== Uncharacterized protein (PF3D7_1237900), Plasmodium falciparum ==

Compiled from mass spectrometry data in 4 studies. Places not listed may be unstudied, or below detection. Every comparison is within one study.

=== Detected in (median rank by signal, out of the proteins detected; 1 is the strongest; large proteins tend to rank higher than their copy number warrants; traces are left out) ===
  gametocytes | no. 750 of 4300 (1 study)
  cultured cells | no. 820 of 3800 (2 studies, 520 to 1100)
  asexual blood stage (Plasmodium falciparum with Homo sapiens) | no. 1300 of 5900 (1 study)
  cultured cells (Plasmodium falciparum with Homo sapiens) | no. 990 of 2500 (1 study)